Trak2 Trafficking kinesin-binding protein 2, Rattus norvegicus

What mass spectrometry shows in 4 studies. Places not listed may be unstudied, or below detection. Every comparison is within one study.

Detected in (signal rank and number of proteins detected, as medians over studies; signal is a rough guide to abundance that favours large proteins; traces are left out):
• heart  rank 3400 of 6500 (2 studies, 3200 to 3600)
• cardiomyocytes  rank 3500 of 5500 (1 study)
• INS-1E cells  rank 6800 of 10000 (1 study)

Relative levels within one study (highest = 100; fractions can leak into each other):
• fractions of INS-1E cells: nucleus 100, cytoplasm 26, whole 17, membranes 11

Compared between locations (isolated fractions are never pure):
• nucleus vs total lysate, in Rattus norvegicus INS-1E cells: 5.6-fold higher (n=3)